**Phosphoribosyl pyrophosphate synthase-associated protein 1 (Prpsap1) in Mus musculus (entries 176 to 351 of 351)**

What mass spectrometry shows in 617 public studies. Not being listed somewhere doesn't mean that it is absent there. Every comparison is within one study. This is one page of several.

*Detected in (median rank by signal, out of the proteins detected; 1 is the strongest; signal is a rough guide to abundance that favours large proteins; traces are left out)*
• saliva; no. 1700 of 2700 (1 study)
• tendon; no. 1900 of 3600 (1 study)
• IMG microglial cells; no. 2800 of 7700 (2 studies, 2200 to 3500)
• gonadal white adipocytes; no. 2800 of 7600 (1 study)
• subcutaneous white adipose tissue; no. 2500 of 6100 (3 studies, 2400 to 3400)
• visceral adipose tissue; no. 3000 of 8700 (1 study)
• Paneth cells; no. 2200 of 4600 (1 study)
• midbrain; no. 2300 of 5100 (1 study)
• colon (Mus musculus with Citrobacter rodentium); no. 2200 of 4700 (1 study)
• bone marrow neutrophils; no. 2100 of 4200 (1 study)
• ovary; no. 2700 of 6900 (2 studies, 1700 to 3700)
• spinal cord; no. 1900 of 3400 (4 studies, 1500 to 2300)
• MutuDC cells; no. 2700 of 6400 (1 study)
• cortical cultures; no. 2200 of 4200 (1 study)
• primary myoblasts; no. 2400 of 5000 (2 studies, 2200 to 2500)
• blood basophils; no. 2000 of 3700 (1 study)
• cortico-hippocampal neurons; no. 2100 of 3800 (1 study)
• cortical neurons; no. 2500 of 5500 (6 studies, 2200 to 2900)
• pre-B cells; no. 1800 of 3000 (2 studies, 1800 to 1900)
• T-cell blasts; no. 2200 of 4100 (1 study)
• dorsal root ganglion; no. 2700 of 6600 (2 studies, 1600 to 3800)
• brain endothelial cells; no. 2400 of 4900 (4 studies, 2000 to 3200)
• Paneth cells (Mus musculus with Salmonella enterica); no. 2300 of 4600 (1 study)
• gastrocnemius muscle; no. 2200 of 4100 (3 studies, 1800 to 2700)
• lung neutrophils; no. 2200 of 4000 (2 studies, 2000 to 2300)
• RAW264.7 cells; no. 2500 of 5300 (3 studies, 1700 to 2700)
• muscle; no. 2000 of 3500 (2 studies, 1900 to 2200)
• epididymal white adipose tissue; no. 2700 of 6200 (3 studies, 2200 to 3000)
• heart left ventricle; no. 2400 of 4700 (2 studies, 2300 to 2400)
• colon epithelial cells; no. 2600 of 5800 (4 studies, 880 to 4200)
• activated CD4+ T cells; no. 2400 of 4600 (2 studies, 2000 to 2700)
• Hoxb8-derived neutrophils; no. 2200 of 3900 (1 study)
• small intestine epithelium; no. 2300 of 4200 (2 studies, 1800 to 2800)
• bone marrow-derived macrophages; no. 2800 of 6200 (7 studies, 1900 to 3900)
• glomeruli; no. 3500 of 9700 (1 study)
• neural stem cells; no. 2200 of 4000 (3 studies, 740 to 3000)
• kidney tubules; no. 2700 of 6100 (2 studies, 2700 to 2800)
• peritoneal exudate cells; no. 2400 of 4700 (1 study)
• round spermatids; no. 2800 of 6100 (2 studies, 2500 to 3100)
• subcutaneous adipose tissue; no. 3300 of 8700 (1 study)
• synovial fluid cells; no. 2000 of 3100 (1 study)
• AML12 cells; no. 2300 of 4100 (3 studies, 1600 to 2300)
• forebrain; no. 3100 of 7600 (1 study)
• alveolar macrophages; no. 2300 of 4000 (1 study)
• spermatocytes; no. 3000 of 7000 (1 study)
• mesangial cells; no. 2100 of 3500 (1 study)
• blood myeloid cells; no. 2800 of 6000 (1 study)
• MH22a cells; no. 2900 of 6300 (1 study)
• sciatic nerve; no. 2500 of 4900 (2 studies, 1500 to 3600)
• mini-oocytes; no. 2800 of 6000 (1 study)
• left ventricle; no. 2600 of 4900 (3 studies, 2300 to 3100)
• cardiomyocytes; no. 2800 of 5800 (2 studies, 2700 to 2900)
• cortical thymic epithelial cells; no. 2000 of 2900 (1 study)
• heart; no. 2600 of 4800 (16 studies, middle half 2400 to 3000)
• kidney medullary cells; no. 2400 of 4200 (1 study)
• right atrium; no. 2800 of 5500 (1 study)
• BMA3.1A7 cells; no. 2800 of 5500 (1 study)
• peritoneal mast cells; no. 2600 of 4700 (1 study)
• hepatocytes; no. 3100 of 6600 (3 studies, 1600 to 3600)
• dentate gyrus granule cell layer; no. 2400 of 3700 (1 study)
• splenic red pulp macrophages; no. 3200 of 6400 (1 study)
• MEF cells; no. 2800 of 5100 (1 study)
• muscle-tendon junction; no. 2300 of 3400 (1 study)
• hippocampal CA pyramidal cell layer; no. 2400 of 3800 (1 study)
• C2C12 myotubes; no. 2400 of 3700 (2 studies, 2300 to 2500)
• preosteoclasts; no. 3000 of 5600 (1 study)
• liver endothelial cells; no. 2600 of 4100 (1 study)
• forepaw; no. 2400 of 3500 (1 study)
• neural retina; no. 3200 of 6200 (2 studies, 2900 to 3500)
• right ventricle; no. 2900 of 5000 (2 studies, 2600 to 3300)
• fetal liver HSPCs; no. 2600 of 3800 (1 study)
• bone marrow inflammatory monocytes; no. 3400 of 6700 (1 study)
• hepatoma cells; no. 3900 of 8600 (1 study)
• left atrium; no. 3100 of 5300 (2 studies, 2700 to 3500)
• retina; no. 3100 of 5300 (6 studies, 2000 to 4100)
• brown adipose tissue; no. 3300 of 5600 (6 studies, 560 to 4000)
• kidney glomerulus; no. 4100 of 8800 (1 study)
• mast cells; no. 3700 of 6600 (1 study)
• calvaria; no. 3100 of 4600 (1 study)
• macrophages; no. 3400 of 5500 (2 studies, 3300 to 3500)
• soleus muscle; no. 3100 of 4600 (4 studies, 1400 to 3400)
• N9 microglia; no. 3700 of 6300 (1 study)
• NSC-34 cells; no. 3700 of 6300 (1 study)
• muscle stem cells; no. 3900 of 6900 (1 study)
• spinal cord stem cell cultures; no. 3300 of 4900 (1 study)
• colon epithelium (Mus musculus with Citrobacter rodentium); no. 4000 of 6300 (1 study)
• cortical astrocytes; no. 4100 of 6500 (1 study)
• forearm bone; no. 4100 of 6400 (1 study)
• femur; no. 4100 of 6200 (1 study)
• diaphragm; no. 4100 of 6100 (1 study)

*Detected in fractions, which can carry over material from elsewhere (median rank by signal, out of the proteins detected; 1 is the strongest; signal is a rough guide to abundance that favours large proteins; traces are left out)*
• MC3T3-E1 cells, matrix vesicles; no. 300 of 1600 (1 study)
• liver, post-nuclear supernatant; no. 480 of 3800 (1 study)
• neocortex, 80S ribosomes; no. 390 of 2200 (1 study)
• brain endothelial cells, extracellular vesicles; no. 730 of 4900 (1 study)
• blood plasma, extracellular vesicles; no. 420 of 1500 (1 study)
• embryonic stem cells, nucleus; no. 710 of 4200 (1 study)
• hippocampus, cytosol; no. 1100 of 7800 (1 study)
• bone marrow, cytoplasm; no. 1100 of 7300 (1 study)
• embryonic stem cells, cytosol; no. 740 of 3300 (1 study)
• liver, membranes; no. 820 of 3500 (1 study)
• cerebral cortex, cytosol; no. 1300 of 8200 (1 study)
• RAW264.7 cells, phagosomes; no. 760 of 2800 (1 study)
• brain, extracellular vesicles; no. 910 of 3700 (1 study)
• liver, cytoplasm; no. 1300 of 6600 (1 study)
• C2C12 cells, cytoplasm; no. 1300 of 6900 (1 study)
• brain microvessels, microvascular fragments; no. 1500 of 9100 (1 study)
• mesothelial cells, cytosol; no. 1200 of 4200 (1 study)
• stem cells, chromatin; no. 1300 of 4300 (1 study)
• striatum, synaptosomes; no. 1700 of 7800 (1 study)
• cerebral cortex, synaptosomes; no. 1900 of 8100 (1 study)
• liver, nuclear extract; no. 1800 of 6500 (1 study)
• hippocampus, synaptosomes; no. 2200 of 8100 (1 study)

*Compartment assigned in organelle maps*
• cytosol; E14TG2a cells

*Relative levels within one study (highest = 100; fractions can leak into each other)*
• left atrium 100, right atrium 85, left ventricle 63, right ventricle 44
• cultured microglia 100, BV-2 cells 93, microglia 33
• liver 100, brain 72, kidney 55
• large intestine 100, brain 97, spleen 74, lung 74, down to heart 45
• dorsal spinal cord 100, sciatic nerve 41, dorsal root ganglion 40, paw skin 32
• fractions of neural stem cells: cytosol 100, whole 57, nucleus 14
• fractions of 4T1 cells: 2800 g pellet 100, large extracellular vesicles 60, small extracellular vesicles 44, blebbisomes 36, down to motile vesicles 9

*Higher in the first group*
• 8-cell embryo vs 4-cell embryo — mouse oocytes and preimplantation embryos — 2.7× (n=3)
• blastocyst vs full-grown oocyte — blastocysts from C57BL/6J female x PWK/PhJ male mice, cultured in vitro from 8-cell embryos vs full-grown oocytes of C57BL/6J female mice — quantified only in Blastocyst (n=2)
• PGN4.9 nanoadjuvant vs no nanoadjuvant, in IL-4-polarised macrophages — bone marrow-derived macrophages from C57BL/6 mice differentiated in culture with M-CSF — 5.6× (n=3)
• sorafenib vs DMSO — C2C12 mouse myotubes — 1.6× (n=3)
• day 3 vs day 0 of reprogramming, CYLD-deficient — mouse embryonic fibroblasts and early iPSC colonies during reprogramming with Yamanaka factors — 2.2× (n=3)
• AAV wild-type Rbm20 vs PBS, in wild-type mice — hearts of mice — 1.5× (n=4)
• Rbm20-R636Q homozygous (DCM) vs wild type, both given PBS — hearts of mice — 1.8× (n=4)
• Alpk3 W1538X mutant (control AAV9) vs wild type — hearts of adult C57BL/6J mice — 3.2× (n=5)
• Rbm20 knockout vs wild type — NP-40 soluble fraction of left ventricles of 14-17 week old mice — 1.4× (n=4)
• LPS (24 h) vs untreated — immortalized mouse macrophages (wild type) — 1.8× (n=3)
• LPS (24 h) vs untreated, in MARCKS knockout cells — immortalized mouse macrophages with CRISPR MARCKS knockout — 1.7× (n=3)
• differentiated enterocyte-like state (Wnt inhibition with IWP-2) vs crypt-like state (Wnt stimulation with CHIR99021) — mini-gut organoids grown from mouse Lgr5+ intestinal stem cells in Matrigel — 2.2× (n=3)
• differentiated (Wnt inhibition, IWP-2) vs crypt-like (Wnt stimulation, CHIR99021) — mini-gut organoids grown in Matrigel from mouse Lgr5+ intestinal stem cells — 2.2× (n=3)
• SEKI melanoma xenograft cachexia vs tumour-free controls, males — liver of BALB/c nude mice — 1.8× (n=2)
• 4 weeks vs 1 week of age — liver of C57BL/6J mice — 1.8× (n=10)
• valinomycin vs vehicle — mouse NIH-3T3 fibroblasts — 1.9× (n=3)
• 24 h 2D culture of primary hepatocytes vs whole liver — primary hepatocytes isolated from liver of adult male C57BL/6NTac mice and 2D-cultured vs liver of adult male C57BL/6NTac mice — 2× (n=8)

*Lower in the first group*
• LPS + IL-4 stimulation vs naive — primary B cells from mouse lymph nodes, activated in culture — 1.8× (n=3)
• activated vs naive — primary B cells from mouse lymph nodes — 5× (n=3)
• LPS and IL-4 (24 h) vs naive — CD19+ B cells sorted from lymph nodes of adult C57BL/6 mice — 1.7× (n=3)
• anti-CD40 + IL-4 (40 h) vs naive — B cells purified from lymph nodes of adult C57BL/6 mice — 1.7× (n=3)
• anti-IgM + anti-CD40 + IL-4 (40 h) vs naive — B cells purified from lymph nodes of adult C57BL/6 mice — 1.6× (n=3)
• anti-IgM + IL-4 (40 h) vs naive — B cells purified from lymph nodes of adult C57BL/6 mice — 1.7× (n=3)
• wild-type C. rodentium-attached cells (6 dpi) vs uninfected — EpCAM+ colonic epithelial cells sorted from distal colon of C57BL/6 mice — 1.6× (n=3)
• CRM12 C. rodentium-attached cells (6 dpi) vs uninfected — EpCAM+ colonic epithelial cells sorted from distal colon of C57BL/6 mice — 1.9× (n=3)
• C. rodentium-attached vs non-attached cells, CRM12 infection at 6 dpi — EpCAM+ colonic epithelial cells sorted from distal colon of C57BL/6 mice — 1.4× (n=3)
• CYLD-deficient vs wild-type, day 3 of reprogramming — mouse embryonic fibroblasts and early iPSC colonies during reprogramming with Yamanaka factors — 1.6× (n=3)
• CYLD-deficient vs wild-type, day 4 of reprogramming — mouse embryonic fibroblasts and early iPSC colonies during reprogramming with Yamanaka factors — 1.7× (n=3)
• day 21 vs day 7 of osteogenic differentiation — matrix vesicles isolated from extracellular matrix of MC3T3-E1 mouse osteoblast cultures — 1.8× (n=3)
• osmotic stress (sucrose 450 mosm/L, 24 h) vs control medium, both mock transfected — mouse embryonic fibroblast (MEF) cells — 1.9× (n=5)
• E15.5 vs E14 — neocortex lysate of CD-1 mice — 1.8× (n=3)
• postnatal day 15 vs day 10 — oocytes isolated from mouse ovaries — 2× (n=6)

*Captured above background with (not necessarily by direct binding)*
• 10 µM sterculic acid vs vehicle, no LPS — streptavidin pull-downs of biotin-tetrazine clicked proteins from mouse DC2.4 dendritic cells — 2.9× (n=3)
• 10 µM sterculic acid vs vehicle, both after 100 ng/mL LPS for 24 h — streptavidin pull-downs of biotin-tetrazine clicked proteins from mouse DC2.4 dendritic cells — 3× (n=3)
• B2 SINE 3' fragment RNA pull-down vs biotin-only pull-down — sciatic nerve axoplasm of mice, pulled down with biotinylated RNA — 2.4× (n=3)

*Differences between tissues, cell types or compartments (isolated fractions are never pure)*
• MoVes vs small EVs — extracellular vesicles from mouse 4T1 breast cancer cells — 4.5× lower (n=3)
• MoVes vs large EVs — extracellular vesicles from mouse 4T1 breast cancer cells — 8.1× lower (n=3)
• brain capillary fraction vs whole brain lysate — Mus musculus — 2.2× lower (n=4)
• isolated brain endothelial cells vs full brain tissue — Mus musculus — 2.8× lower (n=4)
• distal vs proximal colon epithelium — Mus musculus — 1.7× lower (n=4)
• dorsal spinal cord vs dorsal root ganglia — Mus musculus — 2.5× higher (n=6)
• kidney vs brain — Mus musculus — 1.3× lower (n=2)
• kidney vs liver, ZT4 — Mus musculus nuclear extract — 2.2× lower (n=3)
• kidney vs liver, ZT7 — Mus musculus nuclear extract — 2.3× lower (n=3)
• liver vs brain — Mus musculus — 1.4× higher (n=2)
• lung vs liver, ZT10 — Mus musculus nuclear extract — 2.4× lower (n=3)
• mesangial cells vs endothelial cells — Mus musculus — 1.7× higher (n=5)
• nucleus vs whole cell input — mouse neural stem cells — 3.9× lower (n=4)
• nucleus vs cytosol — mouse neural stem cells — 7.1× lower (n=4)
• podocytes vs endothelial cells — Mus musculus — 1.7× higher (n=5)
• right atrium vs right ventricle — heart tissue of mice — 1.9× higher (n=3)
• TIS vs parental cell lysate — Mus musculus T-cell blasts — 3.1× lower (n=3)
• exosomes vs parental cell lysate — Mus musculus T-cell blasts — 3.7× lower (n=3)

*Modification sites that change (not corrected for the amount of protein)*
• S215 phosphorylation (Q9D0M1): TNF vs untreated, both unstimulated — mouse 3T3-L1 adipocytes differentiated in culture — 2× lower (n=4)
• Y40 phosphotyrosine (Q9D0M1): Fgfr2 lacking exon 18 vs full-length Fgfr2 — mouse NMuMG mammary epithelial cells stably expressing the indicated construct — 2.3× higher (n=3)